Pseudomonas aeruginosa Metallo-beta-lactamase domain-containing protein (PA4348)

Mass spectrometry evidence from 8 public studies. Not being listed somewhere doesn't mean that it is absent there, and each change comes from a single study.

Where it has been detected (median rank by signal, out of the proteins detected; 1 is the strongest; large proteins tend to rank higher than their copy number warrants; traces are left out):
- cultured cells (Pseudomonas aeruginosa with Pseudomonas phage WCHPA-P1)  #1300 of 3400 (1 study)
- cultured cells  #1400 of 2800 (7 studies, 520 to 2400)
- intracellular in epithelial cells (Pseudomonas aeruginosa with Homo sapiens)  #1800 of 4200 (1 study)

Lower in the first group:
- aztreonam (4 h) vs untreated 4 h control, in Pseudomonas aeruginosa clinical isolate LESB58 grown in cation-adjusted Mueller-Hinton broth: 2.7-fold (n=4)
- piperacillin (4 h) vs untreated 4 h control, in Pseudomonas aeruginosa clinical isolate LESB58 grown in cation-adjusted Mueller-Hinton broth: 1.7-fold (n=4)
- oxaborole-resistant mutant 11 vs wild type, in Pseudomonas aeruginosa cultured in LB medium to early stationary phase: 1.6-fold (n=4)
- 10 µM D3 vs DMSO, in Pseudomonas aeruginosa PAO1 cells: 2-fold (n=4)